swc4 SWR1-complex protein 4 in Schizosaccharomyces pombe

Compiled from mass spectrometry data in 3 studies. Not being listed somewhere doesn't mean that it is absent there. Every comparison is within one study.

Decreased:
  Schizosaccharomyces pombe whole-cell lysates; phosphate-free medium for 12 h vs before starvation: 1.4×
  Schizosaccharomyces pombe whole-cell lysates; phosphate-free medium for 24 h vs before starvation: 1.4×

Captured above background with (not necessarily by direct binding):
  anti-HA pull-downs from fission yeast cells; Ino80-3HA pull-down vs untagged control: quantified only in Ino80-HA bait (n=3)
  anti-GFP pull-downs from Schizosaccharomyces pombe cells; Epe1-GFP pull-down vs untagged control: quantified only in Epe1-GFP (n=3)